== tsf (Elongation factor Ts) in Bordetella pertussis ==

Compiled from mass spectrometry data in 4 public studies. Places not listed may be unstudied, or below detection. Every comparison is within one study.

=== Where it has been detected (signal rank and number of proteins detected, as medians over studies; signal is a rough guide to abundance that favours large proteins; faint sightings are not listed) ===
cultured cells	rank 53 of 1500 (4 studies, 47 to 60)

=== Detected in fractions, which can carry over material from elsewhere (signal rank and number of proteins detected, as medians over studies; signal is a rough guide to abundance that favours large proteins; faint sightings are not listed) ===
cultured cells, culture medium	rank 93 of 710 (1 study)

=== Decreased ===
JN1 rplN 5'-UTR mutant vs wild type, in TCA-precipitated culture supernatant of Bordetella pertussis Tohama I grown in Stainer-Scholte medium: 1.8-fold (n=3)